# Oryza sativa LOC_Os10g38140 – glutathione transferase [Q945W3]

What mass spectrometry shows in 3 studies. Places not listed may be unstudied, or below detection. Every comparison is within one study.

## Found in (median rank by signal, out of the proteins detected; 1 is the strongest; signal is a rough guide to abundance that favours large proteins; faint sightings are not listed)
leaf; no. 2000 of 4500 (2 studies, 1900 to 2200)
shoot (Oryza sativa with Rhizoctonia solani); no. 2500 of 4300 (1 study)
shoot; no. 2500 of 4300 (1 study)